**lsg1 Large subunit GTPase 1, Schizosaccharomyces pombe [Q10190]**

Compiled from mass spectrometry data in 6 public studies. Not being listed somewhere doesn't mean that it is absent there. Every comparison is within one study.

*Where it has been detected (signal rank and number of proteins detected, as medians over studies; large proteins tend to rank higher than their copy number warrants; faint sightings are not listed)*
- cultured cells — #1200 of 2400 (3 studies, 1000 to 1200)

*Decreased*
- Schizosaccharomyces pombe whole-cell lysates | phosphate-free medium for 4 h vs before starvation | 1.6x
- Schizosaccharomyces pombe whole-cell lysates | phosphate-free medium for 8 h vs before starvation | 2.5x
- Schizosaccharomyces pombe whole-cell lysates | phosphate-free medium for 12 h vs before starvation | 3.2x
- Schizosaccharomyces pombe whole-cell lysates | phosphate-free medium for 24 h vs before starvation | 3.3x
- culture medium of Schizosaccharomyces pombe cells grown in defined synthetic medium for 12 h | phosphate starvation for 12 h vs phosphate-replete medium | 3.4x (n=3)

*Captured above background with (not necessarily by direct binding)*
- anti-GFP pull-downs from fission yeast cells | Hap2-GFP pull-down vs untagged control | quantified only in Hap2-GFP bait (n=3)